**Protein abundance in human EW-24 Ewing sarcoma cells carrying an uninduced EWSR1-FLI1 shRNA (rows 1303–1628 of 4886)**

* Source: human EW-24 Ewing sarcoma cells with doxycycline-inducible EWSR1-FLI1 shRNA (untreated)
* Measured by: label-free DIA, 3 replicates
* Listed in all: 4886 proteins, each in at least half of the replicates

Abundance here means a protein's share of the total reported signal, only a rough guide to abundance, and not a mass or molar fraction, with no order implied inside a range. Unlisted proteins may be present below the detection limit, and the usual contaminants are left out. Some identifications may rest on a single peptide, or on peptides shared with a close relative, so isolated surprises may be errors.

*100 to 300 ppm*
gene name	protein
AASS	Alpha-aminoadipic semialdehyde synthase, mitochondrial
ACSL3	Fatty acid CoA ligase Acsl3
AGPS	Alkyldihydroxyacetonephosphate synthase, peroxisomal
ARID1A	AT-rich interactive domain-containing protein 1A
ARPC1A	Actin-related protein 2/3 complex subunit 1A
ARPC5	Actin-related protein 2/3 complex subunit 5
ASCC3	Activating signal cointegrator 1 complex subunit 3
ATP2B4	Plasma membrane calcium-transporting ATPase 4
BAX	Apoptosis regulator BAX
BCCIP	BRCA2 and CDKN1A-interacting protein
BLVRA	Biliverdin reductase A
CDK4	Cyclin-dependent kinase 4
CHLSN	Protein cholesin
COASY	Bifunctional coenzyme A synthase
COPG2	Coatomer subunit gamma-2
DDX24	ATP-dependent RNA helicase DDX24
DUT	Deoxyuridine 5'-triphosphate nucleotidohydrolase, mitochondrial
EHD1	EH domain-containing protein 1
ENAH	Protein enabled homolog
EXOSC10	Exosome complex component 10
FKBP1A	Peptidyl-prolyl cis-trans isomerase FKBP1A
GIT1	ARF GTPase-activating protein GIT1
GNS	N-acetylglucosamine-6-sulfatase
GRSF1	G-rich sequence factor 1
HMCN1	Hemicentin-1
INF2	Inverted formin-2
MICOS13	MICOS complex subunit MIC13
MIER1	Mesoderm induction early response protein 1
NDUFS3	NADH dehydrogenase [ubiquinone] iron-sulfur protein 3, mitochondrial
PALS2	Protein PALS2
PES1	Pescadillo homolog
PGM2	Phosphopentomutase
PIK3C3	Phosphatidylinositol 3-kinase catalytic subunit type 3
PKP1	Plakophilin-1
PLOD3	Multifunctional procollagen lysine hydroxylase and glycosyltransferase LH3
PPP6R3	Serine/threonine-protein phosphatase 6 regulatory subunit 3
PRND	Prion-like protein doppel
PSIP1	PC4 and SFRS1-interacting protein
PTK2B	Protein-tyrosine kinase 2-beta
PUS1	Pseudouridylate synthase 1 homolog
RCN2	Reticulocalbin-2
RECQL	ATP-dependent DNA helicase Q1
RPL37A	Large ribosomal subunit protein eL43
RPRD1B	Regulation of nuclear pre-mRNA domain-containing protein 1B
SAMM50	Sorting and assembly machinery component 50 homolog
SETD2	Histone-lysine N-methyltransferase SETD2
SIN3A	Paired amphipathic helix protein Sin3a
SMS	Spermine synthase
SNX2	Sorting nexin-2
SRPRB	Signal recognition particle receptor subunit beta
SYMPK	Symplekin
TIMM50	Mitochondrial import inner membrane translocase subunit TIM50
TRA2A	Transformer-2 protein homolog alpha
TRIM25	E3 ubiquitin/ISG15 ligase TRIM25
UBA3	NEDD8-activating enzyme E1 catalytic subunit
WBP11	WW domain-binding protein 11
ZMPSTE24	CAAX prenyl protease 1 homolog

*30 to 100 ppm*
symbol	name
AAAS	Aladin
ABHD10	Palmitoyl-protein thioesterase ABHD10, mitochondrial
ACACA	Acetyl-CoA carboxylase 1
ACO1	Cytoplasmic aconitate hydratase
ADAM15	Disintegrin and metalloproteinase domain-containing protein 15
ADD1	Alpha-adducin
ADNP	Activity-dependent neuroprotector homeobox protein
ADRM1	Proteasomal ubiquitin receptor ADRM1
ANAPC7	Anaphase-promoting complex subunit 7
ANK2	Ankyrin-2
ANKFY1	Rabankyrin-5
AP1M1	AP-1 complex subunit mu-1
AP3D1	AP-3 complex subunit delta-1
APEH	Acylamino-acid-releasing enzyme
APOOL	MICOS complex subunit MIC27
ARL3	ADP-ribosylation factor-like protein 3
ASPH	Aspartyl/asparaginyl beta-hydroxylase
ATP13A1	Endoplasmic reticulum transmembrane helix translocase
ATP1B3	Sodium/potassium-transporting ATPase subunit beta-3
ATP2B1	Plasma membrane calcium-transporting ATPase 1
ATP5MF	ATP synthase F(0) complex subunit f, mitochondrial
ATP5MK	ATP synthase F(0) complex subunit k, mitochondrial
ATP6V1E1	V-type proton ATPase subunit E 1
ATXN2	Ataxin-2
BIRC6	Dual E2 ubiquitin-conjugating enzyme/E3 ubiquitin-protein ligase BIRC6
BMS1	Ribosome biogenesis protein BMS1 homolog
C3	Complement C3
CAP2	Adenylyl cyclase-associated protein 2
CBFB	Core-binding factor subunit beta
CCT6B	T-complex protein 1 subunit zeta-2
CDC40	Pre-mRNA-processing factor 17
CDC73	Parafibromin
CDK2	Cyclin-dependent kinase 2
CEP170	Centrosomal protein of 170 kDa
CHMP4B	Charged multivesicular body protein 4b
CHMP5	Charged multivesicular body protein 5
CIAPIN1	Anamorsin
CLASP1	CLIP-associating protein 1
CLPP	ATP-dependent Clp protease proteolytic subunit, mitochondrial
CLPTM1	Putative lipid scramblase CLPTM1
CMPK1	UMP-CMP kinase
CNOT7	CCR4-NOT transcription complex subunit 7
COBLL1	Cordon-bleu protein-like 1
CPSF2	Cleavage and polyadenylation specificity factor subunit 2
CPSF3	Cleavage and polyadenylation specificity factor subunit 3
CRNKL1	Crooked neck-like protein 1
CSTF1	Cleavage stimulation factor subunit 1
CUL3	Cullin-3
CUL5	Cullin-5
CUTA	Protein CutA
CYP20A1	Cytochrome P450 20A1
DARS2	Aspartate--tRNA ligase, mitochondrial
DDX27	Probable ATP-dependent RNA helicase DDX27
DDX54	ATP-dependent RNA helicase DDX54
DENND4A	C-myc promoter-binding protein
DHX37	Probable ATP-dependent RNA helicase DHX37
DHX8	ATP-dependent RNA helicase DHX8
DLAT	Dihydrolipoyllysine-residue acetyltransferase component of pyruvate dehydrogenase complex, mitochondrial
DMD	Dystrophin
DNAJC11	DnaJ homolog subfamily C member 11
DNAJC13	DnaJ homolog subfamily C member 13
DNAJC8	DnaJ homolog subfamily C member 8
DNAJC9	DnaJ homolog subfamily C member 9
DOCK10	Dedicator of cytokinesis protein 10
DRG1	Developmentally-regulated GTP-binding protein 1
EDC3	Enhancer of mRNA-decapping protein 3
EHMT2	Histone-lysine N-methyltransferase EHMT2
EIF2B3	Translation initiation factor eIF2B subunit gamma
EIF2B4	Translation initiation factor eIF2B subunit delta
EIF3K	Eukaryotic translation initiation factor 3 subunit K
EIF4E	Eukaryotic translation initiation factor 4E
EIF4G3	Eukaryotic translation initiation factor 4 gamma 3
ELAC2	Zinc phosphodiesterase ELAC protein 2
ELP2	Elongator complex protein 2
EMSY	BRCA2-interacting transcriptional repressor EMSY
ENOPH1	Enolase-phosphatase E1
ENTPD3	Ectonucleoside triphosphate diphosphohydrolase 3
EPHX1	Epoxide hydrolase 1
FAF1	FAS-associated factor 1
FAM167B	Protein FAM167B
FAM98A	Protein FAM98A
FANCI	Fanconi anemia group I protein
FKBP8	Peptidyl-prolyl cis-trans isomerase FKBP8
GALK1	Galactokinase
GAPVD1	GTPase-activating protein and VPS9 domain-containing protein 1
GID4	Glucose-induced degradation protein 4 homolog
GIT2	ARF GTPase-activating protein GIT2
GOLGA3	Golgin subfamily A member 3
GOLIM4	Golgi integral membrane protein 4
GPATCH4	G patch domain-containing protein 4
GYS1	Glycogen [starch] synthase, muscle
HDGFL2	Hepatoma-derived growth factor-related protein 2
HGS	Hepatocyte growth factor-regulated tyrosine kinase substrate
HPRT1	Hypoxanthine-guanine phosphoribosyltransferase
HSPA6	Heat shock 70 kDa protein 6
IDH3B	Isocitrate dehydrogenase [NAD] subunit beta, mitochondrial
IDI1	Isopentenyl-diphosphate Delta-isomerase 1
IFI16	Gamma-interferon-inducible protein 16
IMPA1	Inositol monophosphatase 1
IMPDH1	Inosine-5'-monophosphate dehydrogenase 1
ISYNA1	Inositol-3-phosphate synthase 1
JAK1	Tyrosine-protein kinase JAK1
KIAA1217	Sickle tail protein homolog
KPNA1	Importin subunit alpha-5
KYAT3	Kynurenine--oxoglutarate transaminase 3
L1TD1	LINE-1 type transposase domain-containing protein 1
LAMP1	Lysosome-associated membrane glycoprotein 1
LGALS9	Galectin-9
LIG1	DNA ligase 1
LIMA1	LIM domain and actin-binding protein 1
LRBA	Lipopolysaccharide-responsive and beige-like anchor protein
LSM14A	Protein LSM14 homolog A
LYAR	Cell growth-regulating nucleolar protein
LZTFL1	Leucine zipper transcription factor-like protein 1
M6PR	Cation-dependent mannose-6-phosphate receptor
MAN2B1	Lysosomal alpha-mannosidase
MCMBP	Mini-chromosome maintenance complex-binding protein
MDC1	Mediator of DNA damage checkpoint protein 1
MEPCE	7SK snRNA methylphosphate capping enzyme
MFGE8	Lactadherin
MGST3	Glutathione S-transferase 3, mitochondrial
MOGS	Mannosyl-oligosaccharide glucosidase
MRPL11	Large ribosomal subunit protein uL11m
MRPS34	Small ribosomal subunit protein mS34
MTCH2	Mitochondrial carrier homolog 2
MTHFD1L	Monofunctional C1-tetrahydrofolate synthase, mitochondrial
NANS	N-acetylneuraminate-9-phosphate synthase
NCAPG	Condensin complex subunit 3
NCLN	BOS complex subunit NCLN
NIPSNAP2	Protein NipSnap homolog 2
NLRP7	NACHT, LRR and PYD domains-containing protein 7
NOSIP	Nitric oxide synthase-interacting protein
NRBP1	Nuclear receptor-binding protein
NUDT1	Oxidized purine nucleoside triphosphate hydrolase
NUDT4	Diphosphoinositol polyphosphate phosphohydrolase 2
NUP160	Nuclear pore complex protein Nup160
NUP214	Nuclear pore complex protein Nup214
NVL	Nuclear valosin-containing protein-like
OAT	Ornithine aminotransferase, mitochondrial
OBSL1	Obscurin-like protein 1
OPA1	Dynamin-like GTPase OPA1, mitochondrial
OSBP	Oxysterol-binding protein 1
OSBPL8	Oxysterol-binding protein-related protein 8
PABPC4	Polyadenylate-binding protein 4
PAF1	RNA polymerase II-associated factor 1 homolog
PBK	Lymphokine-activated killer T-cell-originated protein kinase
PBX2	Pre-B-cell leukemia transcription factor 2
PCBD2	Pterin-4-alpha-carbinolamine dehydratase 2
PCYOX1	Prenylcysteine oxidase 1
PDCD4	Programmed cell death protein 4
PDS5A	Sister chromatid cohesion protein PDS5 homolog A
PEPD	Xaa-Pro dipeptidase
PGM3	Phosphoacetylglucosamine mutase
PGP	Glycerol-3-phosphate phosphatase
PITRM1	Presequence protease, mitochondrial
PLIN3	Perilipin-3
PM20D2	Xaa-Arg dipeptidase
PMPCA	Mitochondrial-processing peptidase subunit alpha
PMPCB	Mitochondrial-processing peptidase subunit beta
POFUT1	GDP-fucose protein O-fucosyltransferase 1
POGZ	Pogo transposable element with ZNF domain
POLDIP2	Polymerase delta-interacting protein 2
POLDIP3	Polymerase delta-interacting protein 3
POP1	Ribonucleases P/MRP protein subunit POP1
POR	NADPH--cytochrome P450 reductase
PPCS	Phosphopantothenate--cysteine ligase
PPIF	Peptidyl-prolyl cis-trans isomerase F, mitochondrial
PPIL1	Peptidyl-prolyl cis-trans isomerase-like 1
PPME1	Protein phosphatase methylesterase 1
PPP4C	Serine/threonine-protein phosphatase 4 catalytic subunit
PPP6R1	Serine/threonine-protein phosphatase 6 regulatory subunit 1
PPWD1	Peptidylprolyl isomerase domain and WD repeat-containing protein 1
PRKAG1	5'-AMP-activated protein kinase subunit gamma-1
PRPF31	U4/U6 small nuclear ribonucleoprotein Prp31
PRPF40A	Pre-mRNA-processing factor 40 homolog A
PRPS1	Ribose-phosphate pyrophosphokinase 1
PTK2	Focal adhesion kinase 1
PTPA	Serine/threonine-protein phosphatase 2A activator
PTPN13	Tyrosine-protein phosphatase non-receptor type 13
PUS7	Pseudouridylate synthase 7 homolog
PYCR1	Pyrroline-5-carboxylate reductase 1, mitochondrial
PYM1	Partner of Y14 and mago
QDPR	Dihydropteridine reductase
RAB18	Ras-related protein Rab-18
RAB1A	Ras-related protein Rab-1A
RAB3GAP2	Rab3 GTPase-activating protein non-catalytic subunit
RABL6	Rab-like protein 6
RAC1	Ras-related C3 botulinum toxin substrate 1
RAD21	Double-strand-break repair protein rad21 homolog
RAD50	DNA repair protein RAD50
RAE1	mRNA export factor RAE1
RAVER1	Ribonucleoprotein PTB-binding 1
RBBP5	Retinoblastoma-binding protein 5
RBM28	RNA-binding protein 28
RBM3	RNA-binding protein 3
RCOR1	REST corepressor 1
RIF1	Telomere-associated protein RIF1
ROCK2	Rho-associated protein kinase 2
RPA3	Replication protein A 14 kDa subunit
RPF2	Ribosome production factor 2 homolog
RPS12	Small ribosomal subunit protein eS12
RPS27A	Ubiquitin-ribosomal protein eS31 fusion protein
RRP1	Ribosomal RNA processing protein 1 homolog A
RRS1	Ribosome biogenesis regulatory protein homolog
RSU1	Ras suppressor protein 1
SART1	U4/U6.U5 tri-snRNP-associated protein 1
SCAF4	SR-related and CTD-associated factor 4
SDHB	Succinate dehydrogenase [ubiquinone] iron-sulfur subunit, mitochondrial
SEC24D	Protein transport protein Sec24D
SEPHS1	Selenide, water dikinase 1
SEPTIN11	Septin-11
SEPTIN6	Septin-6
SGTA	Small glutamine-rich tetratricopeptide repeat-containing protein alpha
SKIC3	Superkiller complex protein 3
SKIC8	Superkiller complex protein 8
SLC2A6	Solute carrier family 2, facilitated glucose transporter member 6
SLK	STE20-like serine/threonine-protein kinase
SMARCA4	SWI/SNF-related matrix-associated actin-dependent regulator of chromatin subfamily A member 4
SMARCB1	SWI/SNF-related matrix-associated actin-dependent regulator of chromatin subfamily B member 1
SNU13	NHP2-like protein 1
SNW1	SNW domain-containing protein 1
SORL1	Sortilin-related receptor
SPAG9	C-Jun-amino-terminal kinase-interacting protein 4
SPTBN2	Spectrin beta chain, non-erythrocytic 2
SRSF11	Serine/arginine-rich splicing factor 11
SRSF5	Serine/arginine-rich splicing factor 5
STK4	Serine/threonine-protein kinase 4
STRBP	Spermatid perinuclear RNA-binding protein
STX7	Syntaxin-7
SUCLA2	Succinate--CoA ligase [ADP-forming] subunit beta, mitochondrial
SUCLG2	Succinate--CoA ligase [GDP-forming] subunit beta, mitochondrial
SUMF2	Inactive C-alpha-formylglycine-generating enzyme 2
TASOR	Protein TASOR
TCERG1	Transcription elongation regulator 1
THOC1	THO complex subunit 1
THUMPD1	THUMP domain-containing protein 1
TIPRL	TIP41-like protein
TM9SF2	Transmembrane 9 superfamily member 2
TM9SF3	Transmembrane 9 superfamily member 3
TMED5	Transmembrane emp24 domain-containing protein 5
TMEM63A	Mechanosensitive cation channel TMEM63A
TMTC3	Protein O-mannosyl-transferase TMTC3
TNPO2	Transportin-2
TP53	Cellular tumor antigen p53
TPD52	Tumor protein D52
TRMT10C	tRNA methyltransferase 10 homolog C
TST	Thiosulfate sulfurtransferase
TUBB2B	Tubulin beta-2B chain
TXNDC5	Thioredoxin domain-containing protein 5
TYRP1	5,6-dihydroxyindole-2-carboxylic acid oxidase
UBE2M	NEDD8-conjugating enzyme Ubc12
UBE2V1	Ubiquitin-conjugating enzyme E2 variant 1
UBFD1	Ubiquitin domain-containing protein UBFD1
USP10	Ubiquitin carboxyl-terminal hydrolase 10
UTP11	Probable U3 small nucleolar RNA-associated protein 11
VAC14	Protein VAC14 homolog
VAMP3	Vesicle-associated membrane protein 3
VBP1	Prefoldin subunit 3
VPS13C	Intermembrane lipid transfer protein VPS13C
VPS16	Vacuolar protein sorting-associated protein 16 homolog
VPS29	Vacuolar protein sorting-associated protein 29
VRK1	Serine/threonine-protein kinase VRK1
WASHC5	WASH complex subunit 5
WDR12	Ribosome biogenesis protein WDR12
WDR43	WD repeat-containing protein 43
XPNPEP1	Xaa-Pro aminopeptidase 1
YTHDF2	YTH domain-containing family protein 2
ZC3H11A	Zinc finger CCCH domain-containing protein 11A
ZW10	Centromere/kinetochore protein zw10 homolog